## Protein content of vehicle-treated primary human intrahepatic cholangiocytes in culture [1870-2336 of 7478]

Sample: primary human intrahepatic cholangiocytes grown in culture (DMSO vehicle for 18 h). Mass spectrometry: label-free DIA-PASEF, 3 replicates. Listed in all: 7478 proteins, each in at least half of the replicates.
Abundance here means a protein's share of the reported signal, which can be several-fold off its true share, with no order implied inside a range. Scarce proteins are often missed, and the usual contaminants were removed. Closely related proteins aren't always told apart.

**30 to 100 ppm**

| gene | protein name |
| --- | --- |
| AAK1 | AP2-associated protein kinase 1 |
| ABCA1 | Phospholipid-transporting ATPase ABCA1 |
| ACACA | Acetyl-CoA carboxylase 1 |
| ACIN1 | Apoptotic chromatin condensation inducer in the nucleus |
| ACOX3 | Peroxisomal acyl-coenzyme A oxidase 3 |
| ACP2 | Lysosomal acid phosphatase |
| ACSS2 | Acetyl-coenzyme A synthetase, cytoplasmic |
| ACTN2 | Alpha-actinin-2 |
| ADD3 | Gamma-adducin |
| ADK | Adenosine kinase |
| AGRN | Agrin |
| AIDA | Axin interactor, dorsalization-associated protein |
| AKT1S1 | Proline-rich AKT1 substrate 1 |
| ALAD | Delta-aminolevulinic acid dehydratase |
| ALDH16A1 | Aldehyde dehydrogenase family 16 member A1 |
| ALDH1A3 | Retinaldehyde dehydrogenase 3 |
| ALDH1L2 | Mitochondrial 10-formyltetrahydrofolate dehydrogenase |
| ANP32E | Acidic leucine-rich nuclear phosphoprotein 32 family member E |
| ANXA8 | Annexin A8 |
| ANXA8L1 | Annexin A8-like protein 1 |
| AP1G1 | AP-1 complex subunit gamma-1 |
| AP1S1 | AP-1 complex subunit sigma-1A |
| ARF5 | ADP-ribosylation factor 5 |
| ARFGAP2 | ADP-ribosylation factor GTPase-activating protein 2 |
| ARGLU1 | Arginine and glutamate-rich protein 1 |
| ARHGAP17 | Rho GTPase-activating protein 17 |
| ARHGEF7 | Rho guanine nucleotide exchange factor 7 |
| ARMT1 | Damage-control phosphatase ARMT1 |
| ARPC1A | Actin-related protein 2/3 complex subunit 1A |
| ARPP19 | cAMP-regulated phosphoprotein 19 |
| ASAH1 | Acid ceramidase |
| ASAP1 | Arf-GAP with SH3 domain, ANK repeat and PH domain-containing protein 1 |
| ASCC2 | Activating signal cointegrator 1 complex subunit 2 |
| ASL | Argininosuccinate lyase |
| ATAD1 | Outer mitochondrial transmembrane helix translocase |
| ATP1B1 | Sodium/potassium-transporting ATPase subunit beta-1 |
| ATP5PF | ATP synthase peripheral stalk subunit F6, mitochondrial |
| ATP6AP2 | Renin receptor |
| ATXN2 | Ataxin-2 |
| BABAM1 | BRISC and BRCA1-A complex member 1 |
| BACC1 | BPTF-associated chromatin complex component 1 |
| BAIAP2 | BAR/IMD domain-containing adapter protein 2 |
| BCAT2 | Branched-chain-amino-acid aminotransferase, mitochondrial |
| BCKDHA | 2-oxoisovalerate dehydrogenase subunit alpha, mitochondrial |
| BICD2 | Protein bicaudal D homolog 2 |
| BID | BH3-interacting domain death agonist |
| BIRC6 | Dual E2 ubiquitin-conjugating enzyme/E3 ubiquitin-protein ligase BIRC6 |
| BMS1 | Ribosome biogenesis protein BMS1 homolog |
| BOP1 | Ribosome biogenesis protein BOP1 |
| C12orf57 | Protein C10 |
| CAB39 | Calcium-binding protein 39 |
| CAMK2D | Calcium/calmodulin-dependent protein kinase type II subunit delta |
| CAMSAP1 | Calmodulin-regulated spectrin-associated protein 1 |
| CAPG | Macrophage-capping protein |
| CARM1 | Histone-arginine methyltransferase CARM1 |
| CASP4 | Caspase-4 |
| CCDC50 | Coiled-coil domain-containing protein 50 |
| CD109 | CD109 antigen |
| CD81 | CD81 antigen |
| CDC123 | Translation initiation factor eIF2 assembly protein |
| CDC5L | Cell division cycle 5-like protein |
| CDH2 | Cadherin-2 |
| CDK1 | Cyclin-dependent kinase 1 |
| CEBPB | CCAAT/enhancer-binding protein beta |
| CEMIP2 | Cell surface hyaluronidase CEMIP2 |
| CERS2 | Ceramide synthase 2 |
| CFAP20 | Cilia- and flagella-associated protein 20 |
| CHD4 | Chromodomain-helicase-DNA-binding protein 4 |
| CLIP1 | CAP-Gly domain-containing linker protein 1 |
| CMAS | N-acylneuraminate cytidylyltransferase |
| COASY | Bifunctional coenzyme A synthase |
| COL4A2 | Collagen alpha-2(IV) chain |
| COPS7A | COP9 signalosome complex subunit 7a |
| CPOX | Oxygen-dependent coproporphyrinogen-III oxidase, mitochondrial |
| CPSF7 | Cleavage and polyadenylation specificity factor subunit 7 |
| CPT2 | Carnitine O-palmitoyltransferase 2, mitochondrial |
| CSTF3 | Cleavage stimulation factor subunit 3 |
| CTSA | Lysosomal protective protein |
| CUL4A | Cullin-4A |
| CYBRD1 | Plasma membrane ascorbate-dependent reductase CYBRD1 |
| DBI | Acyl-CoA-binding protein |
| DCTN3 | Dynactin subunit 3 |
| DCTN4 | Dynactin subunit 4 |
| DCTN6 | Dynactin subunit 6 |
| DDX24 | ATP-dependent RNA helicase DDX24 |
| DDX46 | Probable ATP-dependent RNA helicase DDX46 |
| DDX50 | ATP-dependent RNA helicase DDX50 |
| DDX56 | Probable ATP-dependent RNA helicase DDX56 |
| DECR2 | Peroxisomal 2,4-dienoyl-CoA reductase [(3E)-enoyl-CoA-producing] |
| DERL1 | Derlin-1 |
| DHFR | Dihydrofolate reductase |
| DHRS3 | Short-chain dehydrogenase/reductase 3 |
| DHRS7 | Dehydrogenase/reductase SDR family member 7 |
| DHX30 | ATP-dependent RNA helicase DHX30 |
| DHX36 | ATP-dependent DNA/RNA helicase DHX36 |
| DIMT1 | Dimethyladenosine transferase |
| DLD | Dihydrolipoyl dehydrogenase, mitochondrial |
| DNAJA3 | DnaJ homolog subfamily A member 3, mitochondrial |
| DNAJC11 | DnaJ homolog subfamily C member 11 |
| DNAJC7 | DnaJ homolog subfamily C member 7 |
| DNAJC8 | DnaJ homolog subfamily C member 8 |
| DPY30 | Protein dpy-30 homolog |
| DPYD | Dihydropyrimidine dehydrogenase [NADP(+)] |
| DRG2 | Developmentally-regulated GTP-binding protein 2 |
| EDIL3 | EGF-like repeat and discoidin I-like domain-containing protein 3 |
| EGFR | Epidermal growth factor receptor |
| EHHADH | Peroxisomal bifunctional enzyme |
| EI24 | Etoposide-induced protein 2.4 homolog |
| EIF2AK2 | Interferon-induced, double-stranded RNA-activated protein kinase |
| EIF2B1 | Translation initiation factor eIF2B subunit alpha |
| EIF2B3 | Translation initiation factor eIF2B subunit gamma |
| EIF2B5 | Translation initiation factor eIF2B subunit epsilon |
| EIF4G3 | Eukaryotic translation initiation factor 4 gamma 3 |
| ELMOD2 | ELMO domain-containing protein 2 |
| ELOVL1 | Very long chain fatty acid elongase 1 |
| ELOVL5 | Very long chain fatty acid elongase 5 |
| ELP1 | Elongator complex protein 1 |
| EMC2 | ER membrane protein complex subunit 2 |
| EMC3 | ER membrane protein complex subunit 3 |
| ENAH | Protein enabled homolog |
| ENO2 | Gamma-enolase |
| ENY2 | Transcription and mRNA export factor ENY2 |
| EPHX1 | Epoxide hydrolase 1 |
| EPM2AIP1 | EPM2A-interacting protein 1 |
| EPS15 | Epidermal growth factor receptor substrate 15 |
| ERLEC1 | Endoplasmic reticulum lectin 1 |
| ESYT2 | Extended synaptotagmin-2 |
| EXOC6B | Exocyst complex component 6B |
| EXOSC4 | Exosome complex component RRP41 |
| EXOSC9 | Exosome complex component RRP45 |
| FAM50A | Protein FAM50A |
| FAM98B | Protein FAM98B |
| FEN1 | Flap endonuclease 1 |
| FNTA | Protein farnesyltransferase/geranylgeranyltransferase type-1 subunit alpha |
| FTO | Alpha-ketoglutarate-dependent dioxygenase FTO |
| FTSJ3 | pre-rRNA 2'-O-ribose RNA methyltransferase FTSJ3 |
| FUT8 | Alpha-(1,6)-fucosyltransferase |
| GAK | Cyclin-G-associated kinase |
| GALNT1 | Polypeptide N-acetylgalactosaminyltransferase 1 |
| GAR1 | H/ACA ribonucleoprotein complex subunit 1 |
| GATD1 | Glutamine amidotransferase-like class 1 domain-containing protein 1 |
| GCC2 | GRIP and coiled-coil domain-containing protein 2 |
| GCSH | Glycine cleavage system H protein, mitochondrial |
| GIPC1 | PDZ domain-containing protein GIPC1 |
| GLOD4 | Glyoxalase domain-containing protein 4 |
| GNAI1 | Guanine nucleotide-binding protein G(i) subunit alpha-1 |
| GNPDA1 | Glucosamine-6-phosphate deaminase 1 |
| GNPDA2 | Glucosamine-6-phosphate deaminase 2 |
| GNPNAT1 | Glucosamine 6-phosphate N-acetyltransferase |
| GOLGA7 | Golgin subfamily A member 7 |
| GOLIM4 | Golgi integral membrane protein 4 |
| GOLM1 | Golgi membrane protein 1 |
| GPD2 | Glycerol-3-phosphate dehydrogenase, mitochondrial |
| GPX4 | Phospholipid hydroperoxide glutathione peroxidase GPX4 |
| GSK3B | Glycogen synthase kinase-3 beta |
| GTF2F1 | General transcription factor IIF subunit 1 |
| GTF2I | General transcription factor II-I |
| GUK1 | Guanylate kinase |
| GYS1 | Glycogen [starch] synthase, muscle |
| HACD3 | Very-long-chain (3R)-3-hydroxyacyl-CoA dehydratase 3 |
| HAT1 | Histone acetyltransferase type B catalytic subunit |
| HBS1L | HBS1-like protein |
| HCFC1 | Host cell factor 1 |
| HCLS1 | Hematopoietic lineage cell-specific protein |
| HDGFL2 | Hepatoma-derived growth factor-related protein 2 |
| HK2 | Hexokinase-2 |
| HOOK3 | Protein Hook homolog 3 |
| HS1BP3 | HCLS1-binding protein 3 |
| HSBP1 | Heat shock factor-binding protein 1 |
| HSDL2 | Hydroxysteroid dehydrogenase-like protein 2 |
| HSPBP1 | Hsp70-binding protein 1 |
| IFI35 | Interferon-induced 35 kDa protein |
| IFT27 | Intraflagellar transport protein 27 homolog |
| IL6ST | Interleukin-6 receptor subunit beta |
| ILVBL | 2-hydroxyacyl-CoA lyase 2 |
| IMPDH1 | Inosine-5'-monophosphate dehydrogenase 1 |
| INF2 | Inverted formin-2 |
| INPPL1 | Phosphatidylinositol 3,4,5-trisphosphate 5-phosphatase 2 |
| IRF3 | Interferon regulatory factor 3 |
| IRGQ | Immunity-related GTPase family Q protein |
| ISOC1 | Isochorismatase domain-containing protein 1 |
| IST1 | IST1 homolog |
| ITPR1 | Inositol 1,4,5-trisphosphate-gated calcium channel ITPR1 |
| JAGN1 | Protein jagunal homolog 1 |
| JMJD6 | Bifunctional arginine demethylase and lysyl-hydroxylase JMJD6 |
| KANK2 | KN motif and ankyrin repeat domain-containing protein 2 |
| KPNA4 | Importin subunit alpha-3 |
| KRR1 | KRR1 small subunit processome component homolog |
| LAMB2 | Laminin subunit beta-2 |
| LANCL1 | Glutathione S-transferase LANCL1 |
| LIFR | Leukemia inhibitory factor receptor |
| LIMS1 | LIM and senescent cell antigen-like-containing domain protein 1 |
| LOX | Protein-lysine 6-oxidase |
| LRRC57 | Leucine-rich repeat-containing protein 57 |
| LRRFIP2 | Leucine-rich repeat flightless-interacting protein 2 |
| LSM4 | U6 snRNA-associated Sm-like protein LSm4 |
| LSM7 | U6 snRNA-associated Sm-like protein LSm7 |
| LUC7L2 | Putative RNA-binding protein Luc7-like 2 |
| LYPLA2 | Acyl-protein thioesterase 2 |
| MAGT1 | Dolichyl-diphosphooligosaccharide--protein glycosyltransferase subunit MAGT1 |
| MALT1 | Mucosa-associated lymphoid tissue lymphoma translocation protein 1 |
| MAP1S | Microtubule-associated protein 1S |
| MAP3K20 | Mitogen-activated protein kinase kinase kinase 20 |
| MAPK3 | Mitogen-activated protein kinase 3 |
| MBNL1 | Muscleblind-like protein 1 |
| MCAM | Cell surface glycoprotein MUC18 |
| MCM4 | DNA replication licensing factor MCM4 |
| MCM6 | DNA replication licensing factor MCM6 |
| MCMBP | Mini-chromosome maintenance complex-binding protein |
| MCRIP1 | Mapk-regulated corepressor-interacting protein 1 |
| METAP1 | Methionine aminopeptidase 1 |
| MGAT1 | Alpha-1,3-mannosyl-glycoprotein 2-beta-N-acetylglucosaminyltransferase |
| MICAL2 | [F-actin]-monooxygenase MICAL2 |
| MMUT | Methylmalonyl-CoA mutase, mitochondrial |
| MPST | 3-mercaptopyruvate sulfurtransferase |
| MRPL11 | Large ribosomal subunit protein uL11m |
| MRPL13 | Large ribosomal subunit protein uL13m |
| MRPL22 | Large ribosomal subunit protein uL22m |
| MRPL24 | Large ribosomal subunit protein uL24m |
| MRPL43 | Large ribosomal subunit protein mL43 |
| MRPS15 | Small ribosomal subunit protein uS15m |
| MRPS22 | Small ribosomal subunit protein mS22 |
| MRPS35 | Small ribosomal subunit protein mS35 |
| MRPS6 | Small ribosomal subunit protein bS6m |
| MRTO4 | mRNA turnover protein 4 homolog |
| MT-ATP8 | ATP synthase F(0) complex subunit 8 |
| MT-ND3 | NADH-ubiquinone oxidoreductase chain 3 |
| MTA1 | Metastasis-associated protein MTA1 |
| MTAP | S-methyl-5'-thioadenosine phosphorylase |
| MTX1 | Metaxin-1 |
| MTX2 | Metaxin-2 |
| MYCBP | c-Myc-binding protein |
| MYO6 | Unconventional myosin-VI |
| NAA10 | N-alpha-acetyltransferase 10 |
| NAT10 | RNA cytidine acetyltransferase |
| NCBP1 | Nuclear cap-binding protein subunit 1 |
| NCDN | Neurochondrin |
| NCK1 | SH2/SH3 adapter protein NCK1 |
| NDRG1 | Protein NDRG1 |
| NDUFA2 | NADH dehydrogenase [ubiquinone] 1 alpha subcomplex subunit 2 |
| NDUFB3 | NADH dehydrogenase [ubiquinone] 1 beta subcomplex subunit 3 |
| NDUFB4 | NADH dehydrogenase [ubiquinone] 1 beta subcomplex subunit 4 |
| NDUFS4 | NADH dehydrogenase [ubiquinone] iron-sulfur protein 4, mitochondrial |
| NDUFS5 | NADH dehydrogenase [ubiquinone] iron-sulfur protein 5 |
| NDUFS8 | NADH dehydrogenase [ubiquinone] iron-sulfur protein 8, mitochondrial |
| NDUFV3 | NADH dehydrogenase [ubiquinone] flavoprotein 3, mitochondrial |
| NECAP1 | Adaptin ear-binding coat-associated protein 1 |
| NENF | Neudesin |
| NFS1 | Cysteine desulfurase |
| NHLRC2 | NHL repeat-containing protein 2 |
| NHP2 | H/ACA ribonucleoprotein complex subunit 2 |
| NIFK | MKI67 FHA domain-interacting nucleolar phosphoprotein |
| NIPSNAP1 | Protein NipSnap homolog 1 |
| NIPSNAP2 | Protein NipSnap homolog 2 |
| NMI | N-myc-interactor |
| NOTCH2 | Neurogenic locus notch homolog protein 2 |
| NRK | Nik-related protein kinase |
| NT5DC2 | 5'-nucleotidase domain-containing protein 2 |
| NTMT1 | N-terminal Xaa-Pro-Lys N-methyltransferase 1 |
| NUCKS1 | Nuclear ubiquitous casein and cyclin-dependent kinase substrate 1 |
| NUDT16 | U8 snoRNA-decapping enzyme |
| NUP133 | Nuclear pore complex protein Nup133 |
| NUP155 | Nuclear pore complex protein Nup155 |
| NUP214 | Nuclear pore complex protein Nup214 |
| NUP58 | Nucleoporin p58/p45 |
| OGFRL1 | Opioid growth factor receptor-like protein 1 |
| OPA1 | Dynamin-like GTPase OPA1, mitochondrial |
| OSBP | Oxysterol-binding protein 1 |
| OSBPL8 | Oxysterol-binding protein-related protein 8 |
| P3H2 | Prolyl 3-hydroxylase 2 |
| P3H4 | Endoplasmic reticulum protein SC65 |
| PAPSS1 | Bifunctional 3'-phosphoadenosine 5'-phosphosulfate synthase 1 |
| PBK | Lymphokine-activated killer T-cell-originated protein kinase |
| PBXIP1 | Pre-B-cell leukemia transcription factor-interacting protein 1 |
| PC | Pyruvate carboxylase, mitochondrial |
| PCK2 | Phosphoenolpyruvate carboxykinase [GTP], mitochondrial |
| PCYT2 | Ethanolamine-phosphate cytidylyltransferase |
| PDCL3 | Phosducin-like protein 3 |
| PDGFRA | Platelet-derived growth factor receptor alpha |
| PDHX | Pyruvate dehydrogenase protein X component, mitochondrial |
| PDXK | Pyridoxal kinase |
| PELO | Protein pelota homolog |
| PES1 | Pescadillo homolog |
| PGP | Glycerol-3-phosphate phosphatase |
| PIK3C3 | Phosphatidylinositol 3-kinase catalytic subunit type 3 |
| PIK3R4 | Phosphoinositide 3-kinase regulatory subunit 4 |
| PIN4 | Peptidyl-prolyl cis-trans isomerase NIMA-interacting 4 |
| PKN1 | Serine/threonine-protein kinase N1 |
| PKN2 | Serine/threonine-protein kinase N2 |
| PLA2G15 | Lysosomal phospholipase A and acyltransferase |
| PLA2G4A | Cytosolic phospholipase A2 |
| PLXNB2 | Plexin-B2 |
| PMVK | Phosphomevalonate kinase |
| POGLUT3 | Protein O-glucosyltransferase 3 |
| POLDIP2 | Polymerase delta-interacting protein 2 |
| POLDIP3 | Polymerase delta-interacting protein 3 |
| POM121 | Nuclear envelope pore membrane protein POM 121 |
| POP1 | Ribonucleases P/MRP protein subunit POP1 |
| POSTN | Periostin |
| PPFIBP1 | Liprin-beta-1 |
| PPID | Peptidyl-prolyl cis-trans isomerase D |
| PPIH | Peptidyl-prolyl cis-trans isomerase H |
| PPP1R18 | Phostensin |
| PPP2R5E | Serine/threonine-protein phosphatase 2A 56 kDa regulatory subunit epsilon isoform |
| PPP4C | Serine/threonine-protein phosphatase 4 catalytic subunit |
| PPP5C | Serine/threonine-protein phosphatase 5 |
| PPP6R3 | Serine/threonine-protein phosphatase 6 regulatory subunit 3 |
| PPT1 | Palmitoyl-protein thioesterase 1 |
| PREB | Guanine nucleotide-exchange factor SEC12 |
| PRKAA1 | 5'-AMP-activated protein kinase catalytic subunit alpha-1 |
| PRKCI | Protein kinase C iota type |
| PRPF3 | U4/U6 small nuclear ribonucleoprotein Prp3 |
| PRPF31 | U4/U6 small nuclear ribonucleoprotein Prp31 |
| PRPF6 | Pre-mRNA-processing factor 6 |
| PRPS2 | Ribose-phosphate pyrophosphokinase 2 |
| PRPSAP2 | Phosphoribosyl pyrophosphate synthase-associated protein 2 |
| PRRC2C | Protein PRRC2C |
| PSAP | Prosaposin |
| PTCD3 | Small ribosomal subunit protein mS39 |
| PTGR1 | Prostaglandin reductase 1 |
| PTPN11 | Tyrosine-protein phosphatase non-receptor type 11 |
| PTPN23 | Tyrosine-protein phosphatase non-receptor type 23 |
| PTPRJ | Receptor-type tyrosine-protein phosphatase eta |
| PTRHD1 | Putative peptidyl-tRNA hydrolase PTRHD1 |
| PUDP | Pseudouridine-5'-phosphatase |
| PWP1 | Periodic tryptophan protein 1 homolog |
| PXN | Paxillin |
| PYCR2 | Pyrroline-5-carboxylate reductase 2 |
| Q6ZSR9 | Uncharacterized protein FLJ45252 |
| QPCTL | Glutaminyl-peptide cyclotransferase-like protein |
| RAB22A | Ras-related protein Rab-22A |
| RAB27A | Ras-related protein Rab-27A |
| RAB29 | Ras-related protein Rab-7L1 |
| RAB34 | Ras-related protein Rab-34 |
| RAB3GAP1 | Rab3 GTPase-activating protein catalytic subunit |
| RABGGTA | Geranylgeranyl transferase type-2 subunit alpha |
| RBM17 | Splicing factor 45 |
| RBM25 | RNA-binding protein 25 |
| RBM4 | RNA-binding protein 4 |
| RDH10 | Retinol dehydrogenase 10 |
| RELA | Transcription factor p65 |
| RETREG3 | Reticulophagy regulator 3 |
| RHOG | Rho-related GTP-binding protein RhoG |
| RIC8B | Chaperone Ric-8B |
| RIN1 | Ras and Rab interactor 1 |
| RIPK2 | Receptor-interacting serine/threonine-protein kinase 2 |
| RMDN1 | Regulator of microtubule dynamics protein 1 |
| RNF213 | E3 ubiquitin-protein ligase RNF213 |
| RNPS1 | RNA-binding protein with serine-rich domain 1 |
| ROCK2 | Rho-associated protein kinase 2 |
| RPL37A | Large ribosomal subunit protein eL43 |
| RPL7L1 | Ribosomal protein uL30-like |
| RPRD1A | Regulation of nuclear pre-mRNA domain-containing protein 1A |
| RRM2 | Ribonucleoside-diphosphate reductase subunit M2 |
| RTCA | RNA 3'-terminal phosphate cyclase |
| RUFY1 | RUN and FYVE domain-containing protein 1 |
| SACS | Sacsin |
| SAFB | Scaffold attachment factor B1 |
| SCAMP3 | Secretory carrier-associated membrane protein 3 |
| SCAMP4 | Secretory carrier-associated membrane protein 4 |
| SCRIB | Protein scribble homolog |
| SCRN1 | Secernin-1 |
| SDF2L1 | Stromal cell-derived factor 2-like protein 1 |
| SDSL | Serine dehydratase-like |
| SEC24A | Protein transport protein Sec24A |
| SEC63 | Translocation protein SEC63 homolog |
| SELENBP1 | Methanethiol oxidase |
| SELENOM | Selenoprotein M |
| SEPHS1 | Selenide, water dikinase 1 |
| SERINC1 | Serine incorporator 1 |
| SF3B6 | Splicing factor 3B subunit 6 |
| SH3BP4 | SH3 domain-binding protein 4 |
| SIL1 | Nucleotide exchange factor SIL1 |
| SIRT1 | NAD-dependent protein deacetylase sirtuin-1 |
| SKIC8 | Superkiller complex protein 8 |
| SLC12A4 | Solute carrier family 12 member 4 |
| SLC25A12 | Electrogenic aspartate/glutamate antiporter SLC25A12, mitochondrial |
| SLC30A1 | Proton-coupled zinc antiporter SLC30A1 |
| SMARCC2 | SWI/SNF complex subunit SMARCC2 |
| SMC4 | Structural maintenance of chromosomes protein 4 |
| SMN1 | Survival motor neuron protein |
| SMTN | Smoothelin |
| SMU1 | WD40 repeat-containing protein SMU1 |
| SNRNP40 | U5 small nuclear ribonucleoprotein 40 kDa protein |
| SNX12 | Sorting nexin-12 |
| SNX18 | Sorting nexin-18 |
| SNX2 | Sorting nexin-2 |
| SON | Protein SON |
| SPAG7 | Sperm-associated antigen 7 |
| SPECC1L | Cytospin-A |
| SPNS1 | Protein spinster homolog 1 |
| SPTLC1 | Serine palmitoyltransferase 1 |
| SPTLC2 | Serine palmitoyltransferase 2 |
| SRA1 | Steroid receptor RNA activator 1 |
| SRC | Proto-oncogene tyrosine-protein kinase Src |
| SRP19 | Signal recognition particle 19 kDa protein |
| SRP54 | Signal recognition particle subunit SRP54 |
| SRPK1 | SRSF protein kinase 1 |
| SRPRA | Signal recognition particle receptor subunit alpha |
| SRRM1 | Serine/arginine repetitive matrix protein 1 |
| STAM2 | Signal transducing adapter molecule 2 |
| STARD3NL | STARD3 N-terminal-like protein |
| STAT5A | Signal transducer and activator of transcription 5A |
| STXBP1 | Syntaxin-binding protein 1 |
| STXBP3 | Syntaxin-binding protein 3 |
| SULT1A1 | Sulfotransferase 1A1 |
| SUMO1 | Small ubiquitin-related modifier 1 |
| SUPV3L1 | ATP-dependent RNA helicase SUPV3L1, mitochondrial |
| TAF15 | TATA-binding protein-associated factor 2N |
| TAPBP | Tapasin |
| TBC1D13 | TBC1 domain family member 13 |
| TBC1D15 | TBC1 domain family member 15 |
| TBCD | Tubulin-specific chaperone D |
| TBL3 | Transducin beta-like protein 3 |
| TBRG4 | FAST kinase domain-containing protein 4 |
| TCEA1 | Transcription elongation factor A protein 1 |
| TCOF1 | Treacle protein |
| TECR | Very-long-chain enoyl-CoA reductase |
| TEX264 | Testis-expressed protein 264 |
| TFAM | Transcription factor A, mitochondrial |
| TM9SF2 | Transmembrane 9 superfamily member 2 |
| TMED2 | Transmembrane emp24 domain-containing protein 2 |
| TMEM126A | Transmembrane protein 126A |
| TMEM33 | Transmembrane protein 33 |
| TMTC3 | Protein O-mannosyl-transferase TMTC3 |
| TNIP2 | TNFAIP3-interacting protein 2 |
| TOLLIP | Toll-interacting protein |
| TOP2A | DNA topoisomerase 2-alpha |
| TP53BP1 | TP53-binding protein 1 |
| TPP1 | Tripeptidyl-peptidase 1 |
| TRA2A | Transformer-2 protein homolog alpha |
| TRA2B | Transformer-2 protein homolog beta |
| TRIM26 | Tripartite motif-containing protein 26 |
| TRIOBP | TRIO and F-actin-binding protein |
| TRIP10 | Cdc42-interacting protein 4 |
| TRIP12 | E3 ubiquitin-protein ligase TRIP12 |
| TRIR | Telomerase RNA component interacting RNase |
| TSFM | Elongation factor Ts, mitochondrial |
| TSR1 | Pre-rRNA-processing protein TSR1 homolog |
| TUBB8 | Tubulin beta-8 chain |
| TWF1 | Twinfilin-1 |
| TXNDC15 | Thioredoxin domain-containing protein 15 |
| TYMS | Thymidylate synthase |
| UBA2 | SUMO-activating enzyme subunit 2 |
| UBA7 | Ubiquitin-like modifier-activating enzyme 7 |
| UBE2D1 | Ubiquitin-conjugating enzyme E2 D1 |
| UBE4A | Ubiquitin conjugation factor E4 A |
| UBTF | Nucleolar transcription factor 1 |
| UBXN4 | UBX domain-containing protein 4 |
| UQCC2 | Ubiquinol-cytochrome c reductase complex assembly factor 2 |
| USP47 | Ubiquitin carboxyl-terminal hydrolase 47 |
| USP9X | Ubiquitin carboxyl-terminal hydrolase 9X |
| UTP14A | U3 small nucleolar RNA-associated protein 14 homolog A |
| UTRN | Utrophin |
| VPS37A | Vacuolar protein sorting-associated protein 37A |
| VPS39 | Vam6/Vps39-like protein |
| VPS50 | Syndetin |
| VRK1 | Serine/threonine-protein kinase VRK1 |
| VTA1 | Vacuolar protein sorting-associated protein VTA1 homolog |
| WASH3P/WASH2P | Putative WAS protein family homolog 3 |
| WASHC4 | WASH complex subunit 4 |
| WDR44 | WD repeat-containing protein 44 |
| XPO4 | Exportin-4 |
| XPOT | Exportin-T |
| YTHDF3 | YTH domain-containing family protein 3 |
| ZNF326 | DBIRD complex subunit ZNF326 |
| ZNRD2 | Protein ZNRD2 |